UL49, Protein UL49 in Human cytomegalovirus

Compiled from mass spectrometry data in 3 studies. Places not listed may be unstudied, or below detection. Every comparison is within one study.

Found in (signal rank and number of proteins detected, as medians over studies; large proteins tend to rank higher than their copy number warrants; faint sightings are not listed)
* HFFF2 cells (Homo sapiens with Human betaherpesvirus 5)	#2300 of 6800 (1 study)
* fibroblasts (Homo sapiens with human cytomegalovirus)	#3300 of 6600 (1 study)
* HFFF-TERT fibroblasts (Homo sapiens with Human betaherpesvirus 5)	#4100 of 7800 (1 study)